## Schizosaccharomyces pombe Target of rapamycin complex 1 subunit toc1 (toc1)

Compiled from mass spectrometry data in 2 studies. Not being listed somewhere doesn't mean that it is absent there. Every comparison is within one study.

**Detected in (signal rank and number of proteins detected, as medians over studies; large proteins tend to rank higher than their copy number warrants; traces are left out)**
- cultured cells — rank 2300 of 3600 (1 study)

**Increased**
- phosphate-free medium for 8 h vs before starvation — Schizosaccharomyces pombe whole-cell lysates — 1.6-fold
- phosphate-free medium for 12 h vs before starvation — Schizosaccharomyces pombe whole-cell lysates — 2-fold
- phosphate-free medium for 24 h vs before starvation — Schizosaccharomyces pombe whole-cell lysates — 2.9-fold